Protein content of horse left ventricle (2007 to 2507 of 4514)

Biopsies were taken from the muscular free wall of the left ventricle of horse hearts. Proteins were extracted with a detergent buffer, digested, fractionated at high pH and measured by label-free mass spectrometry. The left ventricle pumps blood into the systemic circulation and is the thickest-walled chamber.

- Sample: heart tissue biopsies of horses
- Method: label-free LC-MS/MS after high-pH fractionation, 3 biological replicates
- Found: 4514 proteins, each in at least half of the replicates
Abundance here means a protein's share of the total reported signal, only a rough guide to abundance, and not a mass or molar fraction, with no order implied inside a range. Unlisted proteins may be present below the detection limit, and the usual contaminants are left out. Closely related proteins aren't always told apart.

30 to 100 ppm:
gene	name
ATXN2	ataxin 2
C12orf57	chromosome 12 open reading frame 57
C4orf52	small integral membrane protein 20
EMC2	ER membrane protein complex subunit 2
ENSECAG00000005194	Uncharacterized protein
ENSECAG00000015993	Uncharacterized protein
ENSECAG00000019676	Uncharacterized protein
GMFB	glia maturation factor, beta
GUK1	guanylate kinase 1
HIF1AN	hypoxia inducible factor 1, alpha subunit inhibitor
KPNA1	karyopherin alpha 1 (importin alpha 5)
LRSAM1	leucine rich repeat and sterile alpha motif containing 1
MAGED2	melanoma antigen family D, 2
MAP1S	microtubule-associated protein 1S
MAT2B	methionine adenosyltransferase II, beta
METAP2	methionyl aminopeptidase 2
MOGS	mannosyl-oligosaccharide glucosidase
MRPS28	mitochondrial ribosomal protein S28
NPR3	natriuretic peptide receptor 3
PPOX	protoporphyrinogen oxidase
QKI	protein quaking
RAB3GAP1	RAB3 GTPase activating protein subunit 1 (catalytic)
RABGAP1	RAB GTPase activating protein 1
RNLS	renalase, FAD-dependent amine oxidase
SEC24C	SEC24 family member C
SNRPD3	small nuclear ribonucleoprotein D3 polypeptide 18kDa
STMN1	Stathmin
TARDBP	Uncharacterized protein
TIMM22	translocase of inner mitochondrial membrane 22 homolog (yeast)
TSNAX	Uncharacterized protein

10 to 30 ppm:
symbol	protein
"MARC1"	mitochondrial amidoxime reducing component 1
"SEPT10"	septin 10
"SEPT5"	septin 5
"SEPT6"	septin 6
AASDHPPT	aminoadipate-semialdehyde dehydrogenase-phosphopantetheinyl transferase
ABCF2	ATP-binding cassette, sub-family F (GCN20), member 2
ABHD14B	abhydrolase domain containing 14B
ABI3BP	ABI family, member 3 (NESH) binding protein
ABR	active BCR-related
ACAT2	acetyl-CoA acetyltransferase 2
ACBD3	acyl-CoA binding domain containing 3
ACSF3	acyl-CoA synthetase family member 3
ACSL4	acyl-CoA synthetase long-chain family member 4
ACTN3	Equus caballus actinin, alpha 3 (ACTN3), mRNA.
ACTR10	actin-related protein 10 homolog (S. cerevisiae)
ACTR1B	ARP1 actin-related protein 1 homolog B, centractin beta (yeast)
ACYP1	acylphosphatase 1, erythrocyte (common) type
ADAL	adenosine deaminase-like
ADCY9	adenylate cyclase 9
ADRM1	adhesion regulating molecule 1
ADSS	Adenylosuccinate synthetase
AGPAT2	1-acylglycerol-3-phosphate O-acyltransferase 2
AKAP9	Uncharacterized protein
AKT2	v-akt murine thymoma viral oncogene homolog 2
ALYREF	Aly/REF export factor
ANP32B	acidic (leucine-rich) nuclear phosphoprotein 32 family, member B
AP1B1	adaptor-related protein complex 1, beta 1 subunit
AP3D1	adaptor-related protein complex 3, delta 1 subunit
API5	apoptosis inhibitor 5
APOBEC2	apolipoprotein B mRNA editing enzyme, catalytic polypeptide-like 2
ARFGAP2	ADP-ribosylation factor GTPase activating protein 2
ARHGAP17	Rho GTPase activating protein 17
ARHGEF7	Rho guanine nucleotide exchange factor (GEF) 7
ARIH1	ariadne RBR E3 ubiquitin protein ligase 1
ARIH2	ariadne RBR E3 ubiquitin protein ligase 2
ARPC5	Actin-related protein 2/3 complex subunit 5
ARRB1	arrestin, beta 1
ARVCF	armadillo repeat gene deleted in velocardiofacial syndrome
ASRGL1	asparaginase like 1
ATP6AP2	ATPase, H+ transporting, lysosomal accessory protein 2
ATP6V0A1	ATPase, H+ transporting, lysosomal V0 subunit a1
ATP6V1D	Uncharacterized protein
ATXN2L	ataxin 2-like
BDH2	3-hydroxybutyrate dehydrogenase, type 2
BNIP3	BCL2/adenovirus E1B 19kDa interacting protein 3
BOLA3	bolA family member 3
BRD4	bromodomain containing 4
BUB3	BUB3 mitotic checkpoint protein
C16orf62	chromosome 16 open reading frame 62
C4BPA	Uncharacterized protein
C5orf63	chromosome 5 open reading frame 63
C6orf203	chromosome 6 open reading frame 203
C7	complement component 7
CA3	Carbonic anhydrase 3
CAB39	calcium binding protein 39
CAPZB	capping protein (actin filament) muscle Z-line, beta
CARS2	cysteinyl-tRNA synthetase 2, mitochondrial (putative)
CAV2	Equus caballus caveolin 2 (CAV2), mRNA.
CCDC43	coiled-coil domain containing 43
CCDC47	coiled-coil domain containing 47
CCNY	cyclin Y
CD2AP	CD2-associated protein
CD44	CD44 molecule (Indian blood group)
CD47	CD47 molecule
CDK5	cyclin-dependent kinase 5
CDK5RAP3	CDK5 regulatory subunit associated protein 3
CELF2	CUGBP, Elav-like family member 2
CHID1	chitinase domain containing 1
CHMP2B	charged multivesicular body protein 2B
CHMP5	charged multivesicular body protein 5
CHMP6	charged multivesicular body protein 6
CLASP2	cytoplasmic linker associated protein 2
CLTA	clathrin, light chain A
CMC2	C-x(9)-C motif containing 2
COL18A1	collagen, type XVIII, alpha 1
COPE	coatomer protein complex, subunit epsilon
COPZ1	Coatomer subunit zeta-1-like protein
CORO1A	coronin, actin binding protein, 1A
COX16	COX16 cytochrome c oxidase assembly homolog (S. cerevisiae)
COX20	COX20 cytochrome C oxidase assembly factor
COX6A1	cytochrome c oxidase subunit VIa polypeptide 1
CPB2	carboxypeptidase B2 (plasma)
CPN2	carboxypeptidase N, polypeptide 2
CSAD	cysteine sulfinic acid decarboxylase
CSNK1A1L	casein kinase 1, alpha 1
CSNK2A2	casein kinase 2, alpha prime polypeptide
CYGB	cytoglobin
CYLD	cylindromatosis (turban tumor syndrome)
DAB2	Dab, mitogen-responsive phosphoprotein, homolog 2 (Drosophila)
DARS2	aspartyl-tRNA synthetase 2, mitochondrial
DBH	Equus caballus dopamine beta-hydroxylase (dopamine beta-monooxygenase) (DBH), mRNA.
DCAF1	Vpr (HIV-1) binding protein
DCAF6	DDB1 and CUL4 associated factor 6
DCAF8	Uncharacterized protein
DCTN4	dynactin 4 (p62)
DEK	DEK proto-oncogene
DFFA	DNA fragmentation factor, 45kDa, alpha polypeptide
DHRS1	dehydrogenase/reductase (SDR family) member 1
DHX15	DEAH (Asp-Glu-Ala-His) box helicase 15
DNAJC13	DnaJ (Hsp40) homolog, subfamily C, member 13
DNAJC3	DnaJ (Hsp40) homolog, subfamily C, member 3
DNAJC8	DnaJ (Hsp40) homolog, subfamily C, member 8
DRG1	Uncharacterized protein
ECHDC1	enoyl CoA hydratase domain containing 1
ECI2	enoyl-CoA delta isomerase 2
ECSIT	ECSIT signalling integrator
EDC4	enhancer of mRNA decapping 4
EFEMP1	EGF containing fibulin-like extracellular matrix protein 1
EIF1AX	Uncharacterized protein
EIF2B1	eukaryotic translation initiation factor 2B, subunit 1 alpha, 26kDa
EIF2D	eukaryotic translation initiation factor 2D
EIF4A1	eukaryotic translation initiation factor 4A1
EIF4A3	eukaryotic translation initiation factor 4A3
ELAC2	elaC ribonuclease Z 2
EMC7	ER membrane protein complex subunit 7
EMC8	ER membrane protein complex subunit 8
EMILIN1	elastin microfibril interfacer 1
ENDOD1	endonuclease domain containing 1
ENSECAG00000000325	Uncharacterized protein
ENSECAG00000001878	Uncharacterized protein
ENSECAG00000003398	myristoylated alanine-rich protein kinase C substrate
ENSECAG00000004098	Uncharacterized protein
ENSECAG00000007123	Uncharacterized protein
ENSECAG00000008248	catenin (cadherin-associated protein), alpha 3
ENSECAG00000009625	Uncharacterized protein
ENSECAG00000009794	Uncharacterized protein
ENSECAG00000009892	Uncharacterized protein
ENSECAG00000011080	Uncharacterized protein
ENSECAG00000012299	Uncharacterized protein
ENSECAG00000012583	Uncharacterized protein
ENSECAG00000014923	Uncharacterized protein
ENSECAG00000016960	Uncharacterized protein
ENSECAG00000017655	Uncharacterized protein
ENSECAG00000018890	Uncharacterized protein
ENSECAG00000019178	Enhancer of rudimentary homolog
ENSECAG00000019596	Uncharacterized protein
ENSECAG00000020136	Uncharacterized protein
ENSECAG00000020296	Uncharacterized protein
ENSECAG00000024987	Uncharacterized protein
ENTPD1	ectonucleoside triphosphate diphosphohydrolase 1
EPB42	erythrocyte membrane protein band 4.2
EPM2AIP1	Equus caballus EPM2A (laforin) interacting protein 1 (EPM2AIP1), mRNA.
ERC1	ELKS/RAB6-interacting/CAST family member 1
ERLIN1	ER lipid raft associated 1
ERO1A	ERO1-like (S. cerevisiae)
ESAM	endothelial cell adhesion molecule
ETF1	eukaryotic translation termination factor 1
EXOC1	exocyst complex component 1
EXOC4	exocyst complex component 4
F13A1	coagulation factor XIII, A1 polypeptide
FAF2	Fas associated factor family member 2
FAM136A	family with sequence similarity 136, member A
FAM210A	family with sequence similarity 210, member A
FAU	Equus caballus Finkel-Biskis-Reilly murine sarcoma virus (FBR-MuSV) ubiquitously expressed (FAU), mRNA.
FBLN2	fibulin 2
FBXO40	F-box protein 40
FDX1	ferredoxin 1
FHL3	four and a half LIM domains 3
FHOD3	formin homology 2 domain containing 3
FKBP5	FK506 binding protein 5
FKBP8	FK506 binding protein 8, 38kDa
FLAD1	flavin adenine dinucleotide synthetase 1
FMO2	flavin containing monooxygenase 2 (non-functional)
FN3KRP	fructosamine 3 kinase related protein
FUK	fucokinase
FXN	frataxin
GABARAPL2	GABA(A) receptor-associated protein-like 2
GALT	galactose-1-phosphate uridylyltransferase
GBP6	guanylate binding protein family, member 6
GCC1	GRIP and coiled-coil domain containing 1
GCLM	glutamate-cysteine ligase, modifier subunit
GCN1	GCN1 general control of amino-acid synthesis 1-like 1 (yeast)
GK	glycerol kinase
GLB1	galactosidase, beta 1
GNA11	guanine nucleotide binding protein (G protein), alpha 11 (Gq class)
GNAQ	guanine nucleotide binding protein (G protein), q polypeptide
GOLGA3	golgin A3
GPT	glutamic-pyruvate transaminase (alanine aminotransferase)
GRIA1	glutamate receptor, ionotropic, AMPA 1
GSTT1	Uncharacterized protein
GTPBP3	GTP binding protein 3 (mitochondrial)
H6PD	hexose-6-phosphate dehydrogenase (glucose 1-dehydrogenase)
HARS2	histidyl-tRNA synthetase 2, mitochondrial
HCCS	holocytochrome c synthase
HCFC1	host cell factor C1
HECTD1	HECT domain containing E3 ubiquitin protein ligase 1
HGS	hepatocyte growth factor-regulated tyrosine kinase substrate
HIP1	huntingtin interacting protein 1
HMGB3	high mobility group box 3
HNMT	histamine N-methyltransferase
HNRNPF	Uncharacterized protein
HNRPDL	Uncharacterized protein
HOMER2	homer homolog 2 (Drosophila)
HSPH1	heat shock 105kDa/110kDa protein 1
IFIT5	interferon-induced protein with tetratricopeptide repeats 5
IGBP1	immunoglobulin (CD79A) binding protein 1
IGHE	immunoglobulin heavy constant epsilon
IL1RAP	interleukin 1 receptor accessory protein
ILF2	interleukin enhancer binding factor 2
INPPL1	inositol polyphosphate phosphatase-like 1
IPO7	importin 7
ISCA1	iron-sulfur cluster assembly 1
ISYNA1	inositol-3-phosphate synthase 1
ITGAV	integrin, alpha V
ITGB2	integrin, beta 2 (complement component 3 receptor 3 and 4 subunit)
ITGB5	integrin, beta 5
ITIH3	inter-alpha-trypsin inhibitor heavy chain 3
ITPA	inosine triphosphatase (nucleoside triphosphate pyrophosphatase)
ITSN1	intersectin 1 (SH3 domain protein)
KANK1	Uncharacterized protein
KIF13B	kinesin family member 13B
KIF21A	kinesin family member 21A
KLC4	kinesin light chain 4
LAMP1	lysosomal-associated membrane protein 1
LAMTOR5	late endosomal/lysosomal adaptor, MAPK and MTOR activator 5
LARS2	leucyl-tRNA synthetase 2, mitochondrial
LBR	Uncharacterized protein
LETMD1	LETM1 domain containing 1
LGALS3	lectin, galactoside-binding, soluble, 3
LGALSL	lectin, galactoside-binding-like
LNPEP	leucyl/cystinyl aminopeptidase
LPGAT1	lysophosphatidylglycerol acyltransferase 1
LRRC40	leucine rich repeat containing 40
LRRC59	leucine rich repeat containing 59
LSM2	LSM2 homolog, U6 small nuclear RNA associated (S. cerevisiae)
LSM3	LSM3 homolog, U6 small nuclear RNA associated (S. cerevisiae)
LSM8	LSM8 homolog, U6 small nuclear RNA associated (S. cerevisiae)
M6PR	mannose-6-phosphate receptor (cation dependent)
MAP2K3	mitogen-activated protein kinase kinase 3
MAPKAPK3	mitogen-activated protein kinase-activated protein kinase 3
MARS2	methionyl-tRNA synthetase 2, mitochondrial
MCFD2	multiple coagulation factor deficiency 2
MECP2	methyl CpG binding protein 2
MIA3	melanoma inhibitory activity family, member 3
MOB1A	MOB kinase activator 1A
MPC1	mitochondrial pyruvate carrier 1
MRI1	methylthioribose-1-phosphate isomerase 1
MRPL14	mitochondrial ribosomal protein L14
MRPL16	mitochondrial ribosomal protein L16
MRPL19	mitochondrial ribosomal protein L19
MRPL20	mitochondrial ribosomal protein L20
MRPL21	mitochondrial ribosomal protein L21
MRPL22	mitochondrial ribosomal protein L22
MRPL23	Uncharacterized protein
MRPL24	mitochondrial ribosomal protein L24
MRPL40	mitochondrial ribosomal protein L40
MRPL44	mitochondrial ribosomal protein L44
MRPL48	Mitochondrial 39S ribosomal protein L48-like protein
MRPL50	mitochondrial ribosomal protein L50
MRPL53	mitochondrial ribosomal protein L53
MRPS10	mitochondrial ribosomal protein S10
MRPS11	mitochondrial ribosomal protein S11
MRPS14	mitochondrial ribosomal protein S14
MRPS18A	mitochondrial ribosomal protein S18A
MRPS18B	mitochondrial ribosomal protein S18B
MRPS21	mitochondrial ribosomal protein S21
MRPS24	mitochondrial ribosomal protein S24
MRPS25	mitochondrial ribosomal protein S25
MRPS34	mitochondrial ribosomal protein S34
MSRA	methionine sulfoxide reductase A
MT-CO1	Cytochrome c oxidase subunit 1
MT-ND1	NADH-ubiquinone oxidoreductase chain 1
MT-ND2	NADH-ubiquinone oxidoreductase chain 2
MTA2	metastasis associated 1 family, member 2
MTCH1	mitochondrial carrier 1
MTIF3	mitochondrial translational initiation factor 3
MTM1	myotubularin 1
MTOR	mechanistic target of rapamycin (serine/threonine kinase)
MTRF1L	mitochondrial translational release factor 1-like
MYL9	myosin, light chain 9, regulatory
MYO18B	myosin XVIIIB
NAPRT	nicotinate phosphoribosyltransferase
NCAM1	Uncharacterized protein
NCBP2	nuclear cap binding protein subunit 2, 20kDa
NCKAP1	NCK-associated protein 1
NDRG1	N-myc downstream regulated 1
NDUFAF1	NADH dehydrogenase (ubiquinone) complex I, assembly factor 1
NGRN	neugrin, neurite outgrowth associated
NIPSNAP1	nipsnap homolog 1 (C. elegans)
NIPSNAP3A	nipsnap homolog 3A (C. elegans)
NLN	neurolysin (metallopeptidase M3 family)
NMNAT1	Nicotinamide mononucleotide adenylyltransferas 1-like protein
NPEPL1	aminopeptidase-like 1
NQO2	NAD(P)H dehydrogenase, quinone 2
NSDHL	NAD(P) dependent steroid dehydrogenase-like
NTPCR	nucleoside-triphosphatase, cancer-related
NUDT12	nudix (nucleoside diphosphate linked moiety X)-type motif 12
NUDT21	nudix (nucleoside diphosphate linked moiety X)-type motif 21
OAT	ornithine aminotransferase
OBSL1	obscurin-like 1
PARS2	prolyl-tRNA synthetase 2, mitochondrial (putative)
PCBD2	pterin-4 alpha-carbinolamine dehydratase/dimerization cofactor of hepatocyte nuclear factor 1 alpha (TCF1) 2
PCNP	PEST proteolytic signal containing nuclear protein
PCTP	phosphatidylcholine transfer protein
PCYT1A	phosphate cytidylyltransferase 1, choline, alpha
PDCL3	Phosducin-like protein 3-like protein
PDK1	pyruvate dehydrogenase kinase, isozyme 1
PEX19	peroxisomal biogenesis factor 19
PFDN4	prefoldin subunit 4
PHKG1	phosphorylase kinase, gamma 1 (muscle)
PHLDB1	pleckstrin homology-like domain, family B, member 1
PHYHD1	phytanoyl-CoA dioxygenase domain containing 1
PIN4	protein (peptidylprolyl cis/trans isomerase) NIMA-interacting, 4 (parvulin)
PIP4K2C	phosphatidylinositol-5-phosphate 4-kinase, type II, gamma
PIR	pirin (iron-binding nuclear protein)
PITRM1	pitrilysin metallopeptidase 1
PLA2G4B	Equus caballus phospholipase A2, group IVB (cytosolic) (PLA2G4B), mRNA.
PLCB3	phospholipase C, beta 3 (phosphatidylinositol-specific)
PLCXD3	phosphatidylinositol-specific phospholipase C, X domain containing 3
PLGRKT	Uncharacterized protein
PNPLA7	patatin-like phospholipase domain containing 7
PNPLA8	patatin-like phospholipase domain containing 8
PNPO	pyridoxamine 5-phosphate oxidase
POLR2B	polymerase (RNA) II (DNA directed) polypeptide B, 140kDa
PPCS	phosphopantothenoylcysteine synthetase
PPFIBP1	PTPRF interacting protein, binding protein 1 (liprin beta 1)
PPP1CA	protein phosphatase 1, catalytic subunit, alpha isozyme
PPP1R14C	protein phosphatase 1, regulatory (inhibitor) subunit 14C
PPP2R3A	protein phosphatase 2, regulatory subunit B, alpha
PPP2R5A	Uncharacterized protein
PPP2R5D	protein phosphatase 2, regulatory subunit B, delta
PPP6R2	protein phosphatase 6, regulatory subunit 2
PREB	prolactin regulatory element binding
PREPL	prolyl endopeptidase-like
PRKAA1	Equus caballus protein kinase, AMP-activated, alpha 1 catalytic subunit (PRKAA1), mRNA.
PRKCG	protein kinase C, gamma
PRPF19	pre-mRNA processing factor 19
PRRC2C	proline-rich coiled-coil 2C
PSPC1	paraspeckle component 1
PTK2	protein tyrosine kinase 2
PTPMT1	protein tyrosine phosphatase, mitochondrial 1
QRSL1	glutaminyl-tRNA synthase (glutamine-hydrolyzing)-like 1
RAB11FIP5	RAB11 family interacting protein 5 (class I)
RAB12	RAB12, member RAS oncogene family
RALY	RALY heterogeneous nuclear ribonucleoprotein
RANBP2	RAN binding protein 2
RAP1B	Equus caballus RAP1B, member of RAS oncogene family (RAP1B), mRNA.
RAP2C	Uncharacterized protein
RASL12	RAS-like, family 12
RB1CC1	RB1-inducible coiled-coil 1
RCN2	reticulocalbin 2, EF-hand calcium binding domain
RELA	v-rel avian reticuloendotheliosis viral oncogene homolog A
RHOG	ras homolog family member G
RILP	Rab interacting lysosomal protein
RNF114	ring finger protein 114
RPA1	Uncharacterized protein
RPL23	ribosomal protein L23
RPS27L	40S ribosomal protein S27
RPS6KA3	ribosomal protein S6 kinase, 90kDa, polypeptide 3
RRAS	related RAS viral (r-ras) oncogene homolog
RRP12	ribosomal RNA processing 12 homolog (S. cerevisiae)
S100A4	S100 calcium binding protein A4
SACM1L	SAC1 suppressor of actin mutations 1-like (yeast)
SAE1	SUMO1 activating enzyme subunit 1
SAFB	scaffold attachment factor B
SART3	squamous cell carcinoma antigen recognized by T cells 3
SAT2	spermidine/spermine N1-acetyltransferase family member 2
SCAMP3	secretory carrier membrane protein 3
SCLY	selenocysteine lyase
SCN5A	sodium channel, voltage-gated, type V, alpha subunit
SCRN2	secernin 2
SDHAF4	chromosome 6 open reading frame 57
SDHC	Uncharacterized protein
SEC13	SEC13 homolog (S. cerevisiae)
SELENOW	Equus caballus selenoprotein W, 1 (SEPW1), mRNA.
SEMA4B	sema domain, immunoglobulin domain (Ig), transmembrane domain (TM) and short cytoplasmic domain, (semaphorin) 4B
SEPHS1	selenophosphate synthetase 1
SERPINA10	serpin peptidase inhibitor, clade A (alpha-1 antiproteinase, antitrypsin), member 10
SERPINA6	serpin peptidase inhibitor, clade A (alpha-1 antiproteinase, antitrypsin), member 6
SETD7	SET domain containing (lysine methyltransferase) 7
SF1	splicing factor 1
SF3A3	splicing factor 3a, subunit 3, 60kDa
SGTA	small glutamine-rich tetratricopeptide repeat (TPR)-containing, alpha
SH3GLB2	SH3-domain GRB2-like endophilin B2
SIRT2	sirtuin 2
SKIV2L	superkiller viralicidic activity 2-like (S. cerevisiae)
SLAIN2	SLAIN motif family, member 2
SLC25A1	solute carrier family 25 (mitochondrial carrier
SLC2A4	solute carrier family 2 (facilitated glucose transporter), member 4
SLC30A9	solute carrier family 30 (zinc transporter), member 9
SLC44A2	solute carrier family 44 (choline transporter), member 2
SLC9A3R2	solute carrier family 9, subfamily A (NHE3, cation proton antiporter 3), member 3 regulator 2
SMAD1	SMAD family member 1
SNRNP200	small nuclear ribonucleoprotein 200kDa (U5)
SNRPA	small nuclear ribonucleoprotein polypeptide A
SNTB2	syntrophin, beta 2 (dystrophin-associated protein A1, 59kDa, basic component 2)
SNU13	NHP2 non-histone chromosome protein 2-like 1 (S. cerevisiae)
SPAG7	sperm associated antigen 7
SQSTM1	sequestosome 1
SRA1	steroid receptor RNA activator 1
SRPRA	signal recognition particle receptor (docking protein)
SRRM2	serine/arginine repetitive matrix 2
SRRT	serrate, RNA effector molecule
SRSF6	serine/arginine-rich splicing factor 6
SSPN	sarcospan
SSR1	signal sequence receptor, alpha
SSR4	signal sequence receptor, delta
STAMBP	STAM binding protein
STAT1	signal transducer and activator of transcription 1, 91kDa
STAU1	staufen double-stranded RNA binding protein 1
STAU2	staufen double-stranded RNA binding protein 2
STK10	serine/threonine kinase 10
STK38L	serine/threonine kinase 38 like
STUB1	STIP1 homology and U-box containing protein 1, E3 ubiquitin protein ligase
STXBP6	syntaxin binding protein 6 (amisyn)
SUB1	Uncharacterized protein
SUPT5H	suppressor of Ty 5 homolog (S. cerevisiae)
SUPV3L1	suppressor of var1, 3-like 1 (S. cerevisiae)
SYNE1	spectrin repeat containing, nuclear envelope 1
SYNPO	synaptopodin
TAMM41	TAM41, mitochondrial translocator assembly and maintenance protein, homolog (S. cerevisiae)
TAPBP	TAP binding protein (tapasin)
TARS2	threonyl-tRNA synthetase 2, mitochondrial (putative)
TBCD	tubulin folding cofactor D
TEX264	testis expressed 264
TFB1M	transcription factor B1, mitochondrial
THNSL2	threonine synthase-like 2 (S. cerevisiae)
THRAP3	thyroid hormone receptor associated protein 3
TIAL1	TIA1 cytotoxic granule-associated RNA binding protein-like 1
TIMMDC1	translocase of inner mitochondrial membrane domain containing 1
TINAGL1	tubulointerstitial nephritis antigen-like 1
TMED5	transmembrane emp24 protein transport domain containing 5
TMEM11	transmembrane protein 11
TMEM35A	transmembrane protein 35
TNNI3K	Equus caballus TNNI3 interacting kinase (TNNI3K), mRNA.
TNPO1	transportin 1
TOMM20	translocase of outer mitochondrial membrane 20 homolog (yeast)
TOMM6	translocase of outer mitochondrial membrane 6 homolog (yeast)
TP53BP1	tumor protein p53 binding protein 1
TPM4	tropomyosin 4
TRNT1	tRNA nucleotidyl transferase, CCA-adding, 1
TROVE2	TROVE domain family, member 2
TSC22D4	TSC22 domain family, member 4
TSTA3	tissue specific transplantation antigen P35B
TTC1	tetratricopeptide repeat domain 1
TTC19	tetratricopeptide repeat domain 19
TTC37	tetratricopeptide repeat domain 37
TUBG1	Tubulin gamma chain
TUBGCP3	tubulin, gamma complex associated protein 3
TXLNB	taxilin beta
TXNDC12	thioredoxin domain containing 12 (endoplasmic reticulum)
U2AF2	U2 small nuclear RNA auxiliary factor 2
UBA5	Uncharacterized protein
UBE2D1	ubiquitin-conjugating enzyme E2D 1
UBE2H	ubiquitin-conjugating enzyme E2H
UBE2I	ubiquitin-conjugating enzyme E2I
UBFD1	ubiquitin family domain containing 1
UCHL5	ubiquitin carboxyl-terminal hydrolase L5
UFC1	ubiquitin-fold modifier conjugating enzyme 1
UFM1	ubiquitin-fold modifier 1
UQCC1	ubiquinol-cytochrome c reductase complex assembly factor 1
USE1	unconventional SNARE in the ER 1 homolog (S. cerevisiae)
USP10	ubiquitin specific peptidase 10
USP4	ubiquitin specific peptidase 4 (proto-oncogene)
VAMP3	vesicle-associated membrane protein 3
VPS13A	vacuolar protein sorting 13 homolog A (S. cerevisiae)
VPS13D	vacuolar protein sorting 13 homolog D (S. cerevisiae)
VPS26B	vacuolar protein sorting 26 homolog B (S. pombe)
VPS28	vacuolar protein sorting 28 homolog (S. cerevisiae)
VPS37A	vacuolar protein sorting 37 homolog A (S. cerevisiae)
VPS4B	vacuolar protein sorting 4 homolog B (S. cerevisiae)
WBP2	WW domain binding protein 2
WDR37	WD repeat domain 37
WDR61	WD repeat domain 61
WDR77	WD repeat domain 77
WNK1	WNK lysine deficient protein kinase 1
YBX3	Y box binding protein 3
YTHDF2	YTH domain family, member 2
ZC3H15	zinc finger CCCH-type containing 15
ZMPSTE24	zinc metallopeptidase STE24
ZW10	zw10 kinetochore protein